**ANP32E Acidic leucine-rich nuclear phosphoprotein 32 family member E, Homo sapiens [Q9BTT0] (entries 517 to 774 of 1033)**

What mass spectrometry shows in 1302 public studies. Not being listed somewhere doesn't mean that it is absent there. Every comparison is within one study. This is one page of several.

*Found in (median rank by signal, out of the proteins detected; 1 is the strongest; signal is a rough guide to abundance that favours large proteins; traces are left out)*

aortic smooth muscle cells; no. 1700 of 5300 (1 study)
451Lu cells; no. 1500 of 4000 (1 study)
SK-MEL-239 cells; no. 1700 of 4700 (1 study)
synovial fibroblasts; no. 1600 of 4100 (2 studies, 700 to 2400)
pelvis; no. 1800 of 5400 (1 study)
cardiac endothelial cells; no. 2200 of 8400 (1 study)
epidermis; no. 1200 of 2400 (2 studies, 1000 to 1400)
HSMM-C3 cells; no. 1600 of 4100 (1 study)
intermediate monocytes; no. 1600 of 4100 (1 study)
SK-MEL-28 cells; no. 2100 of 7000 (2 studies, 1700 to 2400)
patient-derived tumoroids; no. 2000 of 6600 (1 study)
myoblasts (Homo sapiens with Zika virus); no. 1400 of 3300 (1 study)
lung tumor; no. 1700 of 4700 (5 studies, 850 to 1800)
pancreatic tumor epithelium; no. 1400 of 3200 (1 study)
T2 cells; no. 1700 of 4700 (1 study)
gingival crevicular fluid (Homo sapiens with microbial community); no. 1200 of 2500 (1 study)
right ventricle myocardium; no. 1300 of 2600 (1 study)
BPH1 cells; no. 1000 of 1600 (1 study)
skin organoid epidermis; no. 2100 of 7100 (1 study)
MRC-5 cells; no. 1700 of 4700 (2 studies, 1200 to 2300)
bone marrow reticulocytes; no. 1100 of 1700 (1 study)
uterine fluid; no. 1200 of 2400 (1 study)
ARPE-19 cells; no. 2100 of 6600 (2 studies, 1300 to 2900)
cholangiocytes; no. 2200 of 7500 (1 study)
colorectal tumor; no. 1600 of 4000 (5 studies, 1200 to 1800)
intestine; no. 1200 of 2200 (1 study)
iPSC-derived astrocytes (Homo sapiens with JC polyomavirus); no. 2200 of 7600 (1 study)
A549 cells (Homo sapiens with Human adenovirus C serotype 5); no. 1900 of 5600 (1 study)
liver endothelial cells; no. 2400 of 8400 (1 study)
coronary artery endothelial cells; no. 1600 of 3900 (4 studies, 1400 to 2000)
gastric tumor stroma; no. 1000 of 1500 (1 study)
MO3.13 cells; no. 1100 of 2000 (3 studies, 580 to 2000)
breast cell lines; no. 1200 of 2300 (1 study)
kidney; no. 1400 of 3000 (5 studies, 1100 to 1600)
trigeminal ganglion; no. 1200 of 2300 (1 study)
ovarian carcinoma; no. 1700 of 4400 (1 study)
circulating osteoprogenitor cells; no. 1400 of 2900 (1 study)
SGBS preadipocytes; no. 1300 of 2600 (1 study)
HPDE cells; no. 1300 of 2500 (1 study)
SW480 cells; no. 2100 of 6500 (9 studies, middle half 1600 to 2400)
esophagus; no. 1600 of 3900 (2 studies, 990 to 2300)
CD4+ CAR-T cells; no. 1900 of 5100 (1 study)
ovarian clear cell carcinoma cells; no. 2000 of 6100 (1 study)
A431/CCKBR cells; no. 1600 of 3500 (1 study)
colon organoids; no. 1500 of 3300 (3 studies, 850 to 2100)
Hs 578T cells; no. 2000 of 5600 (2 studies, 1700 to 2300)
iPSC-derived retinal pigment epithelium; no. 2300 of 7600 (1 study)
iPSC-derived myoblasts; no. 2000 of 5700 (1 study)
SiHa cells; no. 1000 of 1400 (1 study)
low-grade serous ovarian carcinoma cell lines; no. 2000 of 5500 (1 study)
paraganglioma; no. 1600 of 3500 (1 study)
HFF-1 cells (Homo sapiens with Human betaherpesvirus 5); no. 1900 of 5100 (1 study)
giant cell tumor of bone cells; no. 2200 of 7000 (1 study)
pancreatic tumor; no. 2300 of 7600 (3 studies, 1300 to 2400)
placental villi (Homo sapiens with Zika virus); no. 1500 of 3200 (1 study)
breast; no. 2200 of 6600 (2 studies, 2100 to 2300)
brain microvascular endothelial cells; no. 1900 of 4900 (5 studies, 1400 to 2000)
dermal fibroblasts; no. 2000 of 5700 (9 studies, middle half 1600 to 2300)
HaCaT cells (Homo sapiens with Human alphaherpesvirus 1); no. 2100 of 5800 (1 study)
HFFF-TERT fibroblasts; no. 2300 of 6900 (2 studies, 1600 to 2900)
bone marrow mesenchymal stem cells; no. 2000 of 5500 (2 studies, 1300 to 2800)
fibroblasts; no. 1900 of 4700 (5 studies, 900 to 2800)
HFFF-TERT fibroblasts (Homo sapiens with Vaccinia virus); no. 2300 of 6900 (2 studies, 1600 to 3000)
placenta; no. 1100 of 1600 (3 studies, 800 to 1100)
infrarenal aorta; no. 1300 of 2300 (1 study)
tumor pericytes; no. 2100 of 5600 (1 study)
VM-Cub-1 cells; no. 1400 of 2400 (1 study)
urothelial tumor cells; no. 1700 of 3700 (1 study)
adrenal medulla; no. 1400 of 2400 (1 study)
trophectoderm stem cells; no. 1500 of 3000 (1 study)
thyroid gland; no. 1800 of 4100 (2 studies, 1600 to 2000)
skin-derived mast cells; no. 1800 of 4100 (1 study)
urothelial tumoroids; no. 1700 of 3800 (1 study)
cancer cell lines; no. 2300 of 6900 (2 studies, 1500 to 3100)
luminal progenitor cells; no. 2100 of 5800 (1 study)
lung microvascular endothelial cells; no. 1900 of 4600 (1 study)
air-liquid interface bronchial epithelial cultures (Homo sapiens with Rhinovirus C); no. 1200 of 1900 (1 study)
amniotic fluid cells; no. 1500 of 2700 (1 study)
TEX cells; no. 2300 of 6800 (1 study)
THP-1 macrophages (Homo sapiens with Vaccinia virus); no. 2400 of 7200 (1 study)
LNCaP cells; no. 2200 of 6000 (7 studies, 1400 to 3200)
hepatic progenitor cells; no. 1700 of 3400 (1 study)
N/TERT keratinocytes; no. 2000 of 4700 (1 study)
Caco-2 cells; no. 2000 of 4900 (6 studies, 1700 to 3300)
MD55A3 cells; no. 2500 of 7700 (1 study)
high-grade glioma; no. 1900 of 4600 (1 study)
blood outgrowth endothelial cells; no. 2600 of 8300 (1 study)
spleen; no. 1600 of 3200 (1 study)
breast tumor; no. 1900 of 4400 (6 studies, 1200 to 3000)
cardiac microtissue; no. 1700 of 3300 (1 study)
olfactory bulb; no. 1500 of 2700 (1 study)
mammary epithelial and breast cancer cell lines; no. 1900 of 4300 (1 study)
PEO1 cells; no. 2300 of 6300 (1 study)
lung; no. 1700 of 3400 (9 studies, middle half 1200 to 2100)
ABC-1 cells; no. 1700 of 3300 (1 study)
pancreatic stroma; no. 1300 of 2000 (1 study)
SF188 cells; no. 1600 of 2800 (1 study)
RERF-LC-KJ cells; no. 1700 of 3300 (1 study)
OMM2.3 cells; no. 1700 of 3300 (1 study)
medulla oblongata; no. 1600 of 2900 (1 study)
colorectal adenoma; no. 2400 of 6300 (2 studies, 1700 to 3000)
BT-20 cells; no. 2300 of 6000 (2 studies, 1000 to 3600)
skull; no. 2100 of 5100 (1 study)
osteoblasts; no. 2500 of 7100 (1 study)
cervical squamous cell carcinoma cells; no. 2400 of 6300 (1 study)
KM12L4a cells; no. 2300 of 5600 (1 study)
foreskin fibroblasts; no. 1700 of 3000 (3 studies, 1500 to 3900)
sonicate fluid; no. 1600 of 2700 (1 study)
UMRC-2 cells; no. 1500 of 2400 (1 study)
RH36 cells; no. 2000 of 4300 (1 study)
ileum; no. 1800 of 3500 (1 study)
colon; no. 2000 of 4400 (3 studies, 1800 to 2300)
SW480 and SW620 cells; no. 1900 of 3700 (1 study)
keratinocytes; no. 2000 of 4200 (5 studies, 1200 to 2700)
KM12C cells; no. 2500 of 6800 (1 study)
exocrine pancreas; no. 2300 of 5800 (2 studies, 1700 to 2900)
carotid atherosclerotic plaque; no. 2000 of 4400 (1 study)
iPSC-derived astrocytes; no. 2500 of 6900 (3 studies, 1500 to 3500)
SK-BR-3 cells; no. 2300 of 5700 (2 studies, 1100 to 3500)
GAMG cells; no. 2600 of 7000 (2 studies)
liver sinusoidal endothelial cells; no. 2600 of 6800 (1 study)
MRC-5 cells (Homo sapiens with Simian adenovirus Y25 with Severe acute respiratory syndrome coronavirus 2); no. 2400 of 5900 (1 study)
Tig120 fibroblasts; no. 1800 of 3500 (1 study)
HCCLM3 cells; no. 2400 of 5800 (1 study)
iPSC-derived microglia; no. 2500 of 6500 (3 studies, 1100 to 2900)
HLE-B3 cells; no. 2100 of 4600 (1 study)
cytotrophoblast progenitor cells; no. 1700 of 2900 (1 study)
renal proximal tubular epithelial cells; no. 2700 of 7500 (1 study)
VCaP cells; no. 2500 of 6300 (2 studies, 2400 to 2600)
thoracic aorta; no. 2600 of 6800 (1 study)
LX-2 cells; no. 2700 of 7300 (2 studies, 1400 to 3900)
renal proximal tubular epithelial cells (Homo sapiens with BK polyomavirus); no. 2700 of 7500 (1 study)
meningioma; no. 1500 of 2100 (1 study)
Hep3B2.1-7 cells; no. 2600 of 6600 (1 study)
HSC-6 cells; no. 1800 of 3200 (1 study)
endothelial cells; no. 2100 of 4300 (1 study)
iris; no. 1700 of 2800 (1 study)
thyroid; no. 1500 of 2200 (1 study)
H226 cells; no. 1800 of 3100 (1 study)
primary hepatocytes; no. 2400 of 5400 (2 studies, 2300 to 2500)
mitral valve; no. 1800 of 3000 (1 study)
astrocytes; no. 2100 of 4000 (3 studies, 1000 to 2200)
BT-474 cells; no. 2600 of 6100 (3 studies, 1900 to 3300)
bone marrow mesenchymal stromal cells; no. 2500 of 5800 (1 study)
fibroblasts (Homo sapiens with Murine respirovirus); no. 2800 of 7300 (1 study)
glioblastoma tumor; no. 1900 of 3100 (1 study)
A-498 cells; no. 2400 of 5300 (2 studies, 1100 to 3700)
differentiated neural progenitor cells; no. 2600 of 5900 (1 study)
hematopoietic stem cells; no. 2000 of 3500 (1 study)
HPNE cells; no. 2400 of 4900 (1 study)
alveolar type 2 epithelial cells; no. 1700 of 2600 (1 study)
CuFi-5 cells; no. 2100 of 3700 (1 study)
stratum corneum; no. 2000 of 3500 (1 study)
GSC456 glioblastoma stem cells; no. 2800 of 7000 (1 study)
right atrium; no. 2500 of 5200 (2 studies, 2300 to 2700)
prostate cancer organoids; no. 2900 of 7100 (1 study)
colon mucosa; no. 2100 of 3700 (4 studies, 1800 to 2400)
hepatocytes; no. 2100 of 3800 (6 studies, 1800 to 3200)
valve interstitial cells; no. 3000 of 7600 (1 study)
kidney tubular epithelial cells; no. 3400 of 9200 (1 study)
Burkitt lymphoma tumor; no. 2400 of 4900 (1 study)
skeletal muscle; no. 2300 of 4200 (5 studies, 1300 to 3100)
KYSE-270 cells; no. 3200 of 8300 (1 study)
soleus muscle; no. 2500 of 4700 (2 studies, 2100 to 2800)
HFF cells infected with parasites (Toxoplasma gondii with Homo sapiens); no. 2300 of 4000 (1 study)
MCF7 and T47D cells; no. 3100 of 7400 (1 study)
colon submucosa/wall; no. 2000 of 3000 (1 study)
trophoblast stem cells; no. 2600 of 5200 (2 studies, 2200 to 3100)
right atrial appendage; no. 2300 of 3900 (1 study)
pancreas; no. 2900 of 6200 (3 studies, 1600 to 4000)
liver; no. 2500 of 4800 (17 studies, middle half 2200 to 2800)
organotypic epidermis; no. 3000 of 6700 (1 study)
kidney cortex; no. 2500 of 4600 (2 studies, 2000 to 3000)
frontal cortex; no. 2400 of 4100 (1 study)
left ventricle; no. 2800 of 5600 (4 studies, 1900 to 3500)
hepatocyte-like cells; no. 2200 of 3300 (1 study)
MFM223 and MDA-MB-231 cells; no. 3100 of 6900 (1 study)
cardiac fibroblasts; no. 2200 of 3200 (2 studies, 1600 to 2700)
skeletal muscle myotubes; no. 2200 of 3400 (2 studies, 2000 to 2400)
hepatocyte spheroids; no. 2200 of 3400 (2 studies, 2000 to 2500)
brain; no. 2900 of 5700 (2 studies, 2600 to 3200)
heart left ventricle; no. 3200 of 6800 (2 studies, 2700 to 3700)
SNU-C5 cells (Homo sapiens with Escherichia coli); no. 3700 of 9100 (1 study)
tumor; no. 3100 of 6200 (1 study)
glioblastoma primary cells; no. 2200 of 3200 (1 study)
SNU-C5 cells; no. 3500 of 8000 (1 study)
meibomian gland carcinoma cells; no. 2400 of 3800 (1 study)
K029A cells; no. 3200 of 6600 (1 study)
left atrium; no. 2900 of 5300 (1 study)
craniopharyngioma; no. 2400 of 3600 (1 study)
bronchial epithelial cells; no. 2700 of 4600 (2 studies, 1800 to 3700)
SNU-423 cells; no. 3300 of 6600 (1 study)
bile duct; no. 2800 of 4600 (1 study)
macrophages; no. 2600 of 3900 (1 study)
interventricular septum; no. 3000 of 5400 (1 study)
white matter; no. 2500 of 3600 (1 study)
pancreatic neuroendocrine neoplasm; no. 3500 of 7000 (1 study)
midbrain organoids; no. 2800 of 4400 (2 studies, 1300 to 4300)
occipital cortex; no. 2600 of 3800 (1 study)
urothelial cells; no. 3600 of 7500 (1 study)
retinal pigment epithelium; no. 3600 of 7100 (1 study)
SaOS-2 cells; no. 3600 of 7000 (1 study)
urothelial cells (Homo sapiens with BK polyomavirus); no. 3700 of 7500 (1 study)
LNCaP AI cells; no. 3600 of 6700 (1 study)
cancer-associated fibroblasts; no. 3500 of 6700 (2 studies, 3000 to 4100)
hepatic stellate cells; no. 3500 of 6400 (1 study)
OKF6/TERT1 cells; no. 2800 of 4100 (1 study)
cerebral cortex; no. 3500 of 6200 (2 studies, 3300 to 3600)
LS1034 cells; no. 4000 of 7900 (1 study)
induced hepatocytes; no. 3500 of 5900 (1 study)
hippocampus; no. 3100 of 4500 (2 studies, 2800 to 3300)
colon goblet cells; no. 3800 of 6800 (1 study)
bladder cancer cell lines; no. 3400 of 4900 (1 study)
hippocampal graft (Homo sapiens with Mus musculus); no. 4300 of 7600 (1 study)
vertebra bone marrow; no. 3600 of 5400 (1 study)
pelvis bone marrow; no. 3700 of 5500 (1 study)
HFFF-TERT fibroblasts (Homo sapiens with Human betaherpesvirus 5); no. 4300 of 7000 (2 studies, 3800 to 4800)
proximal tubular epithelial cells; no. 4200 of 6400 (1 study)
fibroblasts (Homo sapiens with Human betaherpesvirus 5); no. 4500 of 6900 (1 study)
prefrontal cortex; no. 5600 of 8500 (1 study)

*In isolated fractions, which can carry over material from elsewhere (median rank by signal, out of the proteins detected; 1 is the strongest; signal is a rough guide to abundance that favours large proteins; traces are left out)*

KU812 cells, RNA-binding proteome; no. 79 of 1400 (1 study)
SU-DHL-5 cells, chromatin; no. 170 of 3400 (1 study)
IMR-5 cells, plasma membrane; no. 280 of 4500 (1 study)
IMR-90 cells, insoluble fraction; no. 380 of 7300 (1 study)
MDA-MB-231 cells, cytosol; no. 290 of 4200 (1 study)
U2OS cells, nucleus; no. 260 of 3100 (1 study)
BEAS-2B cells, cytoplasm; no. 290 of 3800 (1 study)
NGP cells, plasma membrane; no. 380 of 5500 (1 study)
retina, lysis buffer extract; no. 340 of 4400 (1 study)
HEK293F cells, cytoplasm; no. 400 of 5700 (1 study)
HEK293F cells, cytosol; no. 300 of 2900 (1 study)
MHCC97L cells, culture medium; no. 190 of 1100 (1 study)
OMM2.5 cells, extracellular vesicles; no. 230 of 1600 (1 study)
BLaER1 cells, chromatin; no. 400 of 4800 (1 study)
HEK293 cells, cytosol; no. 360 of 3500 (1 study)
kidney tubulointerstitium, extracellular matrix-enriched fraction; no. 250 of 1500 (1 study)
naive pluripotent stem cells, chromatin; no. 480 of 5600 (1 study)
frontal cortex, sarkosyl-insoluble fraction; no. 310 of 2100 (1 study)
MIA PaCa-2 cells, soluble fraction; no. 310 of 2000 (1 study)
16HBE14o- cells, microvesicles; no. 450 of 3800 (1 study)
HEK293 cells, soluble fraction; no. 490 of 4300 (1 study)
THP-1 cells, culture medium; no. 340 of 2000 (1 study)
NBL-S cells, plasma membrane; no. 550 of 4800 (1 study)
retina, extracellular vesicles; no. 290 of 1300 (1 study)
IMR-90 cells, soluble fraction; no. 700 of 7100 (1 study)
HD-MB03 cells, nucleus; no. 390 of 2200 (1 study)
virions (Zaire ebolavirus with Homo sapiens); no. 510 of 3300 (1 study)
HCT116 cells, cytoplasm; no. 540 of 3200 (1 study)
neuroblastoma tumoroids, culture medium; no. 330 of 1200 (1 study)
rhabdomyosarcoma cells, membranes; no. 640 of 4500 (1 study)
pancreatic cancer stem cells, culture medium; no. 360 of 1400 (1 study)
C-33 A cells, cytoplasm; no. 470 of 2300 (1 study)
KE-37 cells, centrosomes; no. 560 of 3000 (1 study)
retina, RIPA buffer extract; no. 700 of 4600 (1 study)
pancreatic cancer cells, culture medium; no. 380 of 1300 (1 study)
C91/PL cells, virions (Homo sapiens with Human T-lymphotropic virus 1); no. 480 of 2100 (1 study)
SH-SY5Y cells, plasma membrane; no. 730 of 4600 (1 study)
SH-SY5Y cells, extracellular neuromelanin-like granules; no. 470 of 1900 (1 study)